## Mus musculus Mtrex – Exosome RNA helicase MTR4 (entries 1 to 186 of 373)

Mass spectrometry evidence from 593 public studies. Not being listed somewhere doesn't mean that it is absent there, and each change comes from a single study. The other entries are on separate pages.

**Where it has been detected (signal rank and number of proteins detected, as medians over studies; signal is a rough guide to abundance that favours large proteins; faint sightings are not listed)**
N9 microglia [no. 170 of 6300 (1 study)]
NSC-34 cells [no. 240 of 6300 (1 study)]
embryo head [no. 280 of 7400 (1 study)]
B16-F10 cells [no. 360 of 7400 (1 study)]
LLC cells [no. 310 of 5500 (1 study)]
spermatogonia [no. 330 of 5900 (2 studies, 150 to 510)]
B16 cells [no. 320 of 5600 (1 study)]
MH22a cells [no. 380 of 6300 (1 study)]
lymph node T cells [no. 410 of 7000 (1 study)]
B cells [no. 390 of 6000 (3 studies, 340 to 730)]
Th2 cells [no. 450 of 7200 (2 studies, 300 to 600)]
ML-1 cells [no. 520 of 7000 (1 study)]
colon epithelium (Mus musculus with Citrobacter rodentium) [no. 510 of 6300 (1 study)]
blood progenitor cells [no. 600 of 8300 (1 study)]
somites [no. 600 of 7500 (1 study)]
spinal cord macrophages [no. 630 of 8400 (1 study)]
E0771 cells [no. 540 of 6000 (1 study)]
naive CD8+ T cells [no. 480 of 4700 (2 studies, 440 to 520)]
retinal progenitor cells [no. 490 of 4700 (1 study)]
spermatocytes [no. 590 of 7000 (1 study)]
KP-1 cells [no. 430 of 3600 (1 study)]
lineage-negative bone marrow cells [no. 450 of 4000 (1 study)]
Th17 cells [no. 490 of 4600 (2 studies, 180 to 790)]
anterior presomitic mesoderm [no. 630 of 7500 (1 study)]
T-cell blasts [no. 470 of 4100 (1 study)]
T cells [no. 520 of 5100 (4 studies, 300 to 900)]
kidney medullary cells [no. 480 of 4200 (1 study)]
muscle satellite cells [no. 390 of 2700 (1 study)]
spinal cord stem cell cultures [no. 540 of 4900 (1 study)]
activated B cells [no. 690 of 7800 (2 studies, 630 to 750)]
posterior presomitic mesoderm [no. 680 of 7400 (1 study)]
activated splenocytes [no. 570 of 5000 (1 study)]
activated CD4+ T cells [no. 550 of 4600 (2 studies, 520 to 590)]
pluripotent stem cells [no. 710 of 7000 (1 study)]
spleen B cells [no. 660 of 5900 (2 studies, 610 to 700)]
cortical astrocytes [no. 710 of 6500 (1 study)]
AML cells [no. 670 of 5600 (1 study)]
preCFU-E bone marrow progenitors [no. 600 of 4400 (1 study)]
KPK cells [no. 550 of 3700 (1 study)]
MutuDC cells [no. 730 of 6400 (1 study)]
Neuro-2a cells [no. 780 of 6900 (3 studies, 690 to 1500)]
gastruloids [no. 660 of 5000 (1 study)]
fibroblasts [no. 770 of 6400 (2 studies, 660 to 880)]
embryonic stem cells [no. 680 of 4900 (26 studies, middle half 560 to 840)]
CD8+ T cells [no. 780 of 6500 (15 studies, middle half 540 to 1200)]
mIMCD-3 cells [no. 690 of 5100 (2 studies, 650 to 730)]
preMegE bone marrow progenitors [no. 650 of 4200 (1 study)]
head [no. 770 of 5800 (1 study)]
cytotoxic T cells [no. 820 of 6600 (5 studies, 740 to 840)]
bone marrow-derived macrophages (Mus musculus with Mycobacterium avium) [no. 470 of 2100 (1 study)]
bone marrow pro/pre-B cells [no. 660 of 4200 (1 study)]
forebrain [no. 920 of 7600 (1 study)]
induced regulatory T cells [no. 680 of 3800 (1 study)]
thymus [no. 980 of 7800 (3 studies, 810 to 1200)]
CD4+ T cells [no. 900 of 6600 (8 studies, middle half 610 to 1100)]
neocortex [no. 800 of 5100 (1 study)]
embryo [no. 820 of 5400 (2 studies, 610 to 1000)]
IMG microglial cells [no. 990 of 7700 (2 studies)]
MIN6 cells [no. 860 of 5600 (2 studies, 210 to 1500)]
spleen T cells [no. 660 of 3300 (1 study)]
Ba/F3 cells [no. 810 of 4900 (3 studies, 780 to 830)]
hepatoma cells [no. 1100 of 8600 (1 study)]
naive CD4+ T cells [no. 720 of 3800 (3 studies, 180 to 750)]
LM3 cells [no. 890 of 5800 (1 study)]
CGR8 cells [no. 930 of 6000 (1 study)]
MEF cells [no. 870 of 5100 (1 study)]
inhibitory forebrain neurons [no. 760 of 3800 (1 study)]
BV-2 cells [no. 960 of 6000 (5 studies, 290 to 1800)]
neural progenitor cells [no. 840 of 4600 (2 studies)]
iKras PDAC cells [no. 890 of 5100 (1 study)]
forearm bone [no. 1000 of 6400 (1 study)]
primary myoblasts [no. 890 of 5000 (2 studies, 680 to 1100)]
femur [no. 1000 of 6200 (1 study)]
leukemia stem cells [no. 1000 of 6100 (2 studies, 950 to 1100)]
liver sinusoidal endothelial cells [no. 1000 of 6500 (1 study)]
calvaria [no. 880 of 4600 (1 study)]
pelvis [no. 1000 of 6100 (1 study)]
round spermatids [no. 1100 of 6100 (2 studies, 850 to 1200)]
spinal cord neural stem cells [no. 1000 of 5400 (1 study)]
colon epithelial cells [no. 960 of 4700 (5 studies, 680 to 2000)]
cancer-associated fibroblasts [no. 1100 of 5500 (1 study)]
lung tumor [no. 1000 of 5000 (2 studies, 740 to 1300)]
immortalized macrophages [no. 1000 of 4900 (1 study)]
Pfa1 cells [no. 940 of 4100 (1 study)]
glomeruli [no. 1500 of 9700 (1 study)]
alveolar type 2 cells [no. 950 of 3700 (1 study)]
ileum [no. 930 of 3600 (2 studies, 680 to 1200)]
neural retina [no. 1200 of 6200 (2 studies, 1100 to 1400)]
microglia [no. 1200 of 6000 (9 studies, middle half 1100 to 1600)]
lung adenocarcinoma cells [no. 1200 of 5500 (1 study)]
bone marrow neutrophils [no. 1000 of 4000 (3 studies, 870 to 1500)]
bone marrow-derived macrophages [no. 1200 of 5600 (10 studies, middle half 530 to 1800)]
Hoxb8-FL cells [no. 820 of 2600 (1 study)]
RAW264.7 cells [no. 1100 of 5100 (4 studies, 780 to 1600)]
neuroblastoma tumor [no. 1500 of 8200 (2 studies, 1400 to 1600)]
pancreatic epithelial cells [no. 1200 of 5400 (1 study)]
cortical projection neurons [no. 620 of 1400 (1 study)]
preosteoclasts [no. 1200 of 5600 (1 study)]
liver endothelial cells [no. 1100 of 4100 (1 study)]
distal colon [no. 1300 of 6000 (1 study)]
peritoneal mast cells [no. 1200 of 4700 (1 study)]
intestinal organoids [no. 1100 of 4600 (3 studies, 880 to 1100)]
CLU177 cells [no. 1100 of 4100 (1 study)]
glomerular endothelial cells [no. 1100 of 4000 (1 study)]
reprogrammed hepatocytes [no. 1100 of 3800 (1 study)]
proximal colon [no. 1300 of 5900 (1 study)]
pre-B cells [no. 940 of 3000 (2 studies, 530 to 1400)]
neural stem cells [no. 1100 of 4000 (3 studies, 1000 to 1300)]
embryonic fibroblasts [no. 1300 of 5500 (23 studies, middle half 920 to 1700)]
blastocyst [no. 1100 of 4300 (4 studies, 530 to 1900)]
BMA3.1A7 cells [no. 1300 of 5500 (1 study)]
natural killer cells [no. 1200 of 4600 (2 studies, 960 to 1400)]
blood basophils [no. 1100 of 3700 (1 study)]
blood myeloid cells [no. 1400 of 6000 (1 study)]
spleen [no. 1500 of 6600 (11 studies, middle half 1000 to 1600)]
muscle stem cells [no. 1400 of 5900 (2 studies, 900 to 1900)]
C2C12 cells [no. 1400 of 6100 (2 studies, 1300 to 1500)]
Y1 cells [no. 1100 of 3400 (1 study)]
activated T cells [no. 870 of 2300 (1 study)]
embryonic cerebral cortex [no. 1400 of 6200 (2 studies, 1400 to 1500)]
hepatocytes [no. 1600 of 7100 (2 studies, 1300 to 1800)]
diaphragm [no. 1500 of 6100 (1 study)]
synovial fluid cells [no. 1100 of 3100 (1 study)]
J774A.1 cells [no. 1500 of 5900 (1 study)]
bone marrow monocytes [no. 1200 of 4100 (1 study)]
marginal zone B cells [no. 1400 of 4900 (1 study)]
splenic marginal zone B cells [no. 1400 of 4900 (1 study)]
pancreatic islets [no. 1500 of 5900 (5 studies, 800 to 2500)]
tail tendon [no. 940 of 2300 (1 study)]
NIH-3T3 cells [no. 1300 of 4600 (8 studies, middle half 970 to 1500)]
colon (Mus musculus with Citrobacter rodentium) [no. 1400 of 4700 (1 study)]
pancreatic cancer cells [no. 1700 of 7100 (1 study)]
alveolar macrophages [no. 1300 of 4000 (1 study)]
AML12 cells [no. 1300 of 4100 (3 studies, 1200 to 1300)]
lung fibroblasts [no. 1700 of 7100 (1 study)]
immortalized bone marrow-derived macrophages [no. 1300 of 4400 (5 studies, 1000 to 1900)]
mesangial cells [no. 1200 of 3500 (1 study)]
testis [no. 1600 of 5900 (7 studies, 740 to 2400)]
lung neutrophils [no. 1300 of 4000 (2 studies, 1200 to 1400)]
peritoneal exudate cells [no. 1400 of 4700 (1 study)]
Hepa 1-6 cells [no. 1800 of 7800 (1 study)]
pancreatic cancer organoids [no. 1500 of 5100 (1 study)]
cortical GFP-negative cells [no. 1300 of 3900 (2 studies, 1200 to 1400)]
bone marrow [no. 1400 of 4400 (4 studies, 1300 to 1800)]
hematopoietic progenitor cells [no. 1700 of 6600 (1 study)]
ovary [no. 1800 of 6900 (2 studies, 1200 to 2400)]
lung tumor-derived cells [no. 920 of 1800 (1 study)]
forebrain excitatory neurons [no. 1500 of 4700 (1 study)]
retina [no. 1400 of 4500 (12 studies, middle half 1100 to 1600)]
astrocytes [no. 1800 of 6800 (2 studies, 1400 to 2200)]
LSK hematopoietic stem and progenitor cells [no. 850 of 1500 (1 study)]
podocytes [no. 1600 of 5500 (2 studies, 1300 to 2000)]
cardiac outflow tract [no. 1700 of 6200 (1 study)]
small cell lung cancer cells [no. 1700 of 5700 (1 study)]
gastric epithelial cells [no. 1500 of 4400 (1 study)]
osteoclasts [no. 1300 of 3400 (1 study)]
cortical thymic epithelial cells [no. 1200 of 2900 (1 study)]
forepaw [no. 1300 of 3500 (1 study)]
dentate gyrus granule cell layer [no. 1400 of 3700 (1 study)]
bEnd.3 cells [no. 1700 of 5300 (2 studies, 1300 to 2100)]
Paneth cells [no. 1600 of 4600 (1 study)]
back skin [no. 1400 of 3600 (1 study)]
macrophages [no. 1700 of 5500 (2 studies, 1200 to 2300)]
Paneth cells (Mus musculus with Salmonella enterica) [no. 1600 of 4600 (1 study)]
small intestine epithelium [no. 1500 of 4200 (2 studies, 1500 to 1600)]
GT1-7 cells [no. 1600 of 4200 (1 study)]
cortical neurons [no. 1900 of 6000 (5 studies, 1100 to 2900)]
lung [no. 1900 of 6000 (16 studies, middle half 1400 to 2300)]
mammary tumor cells [no. 1300 of 2700 (1 study)]
skin [no. 1800 of 5100 (2 studies, 1100 to 2500)]
tenocytes [no. 2000 of 6200 (1 study)]
kidney glomerulus [no. 2300 of 8800 (1 study)]
fetal liver HSPCs [no. 1600 of 3800 (1 study)]
splenic CD4+ T cells [no. 1000 of 1700 (1 study)]
Hoxb8 progenitor cells [no. 1800 of 4800 (1 study)]
cortical cultures (Mus musculus with Human alphaherpesvirus 1) [no. 1600 of 4100 (1 study)]
cortical cultures [no. 1300 of 2700 (2 studies, 770 to 1900)]
CT26 cells [no. 1200 of 2100 (1 study)]
skin fibroblasts [no. 1900 of 5400 (1 study)]
cerebral microvessels [no. 1300 of 2300 (1 study)]
jejunum [no. 2000 of 5400 (3 studies, 1400 to 2700)]
mast cells [no. 2200 of 6600 (1 study)]
granulosa cells [no. 1500 of 3200 (1 study)]
paw skin [no. 2300 of 6900 (2 studies, 2100 to 2500)]
RIL-175 cells [no. 1200 of 1900 (1 study)]
intestinal epithelial cells [no. 2300 of 7300 (1 study)]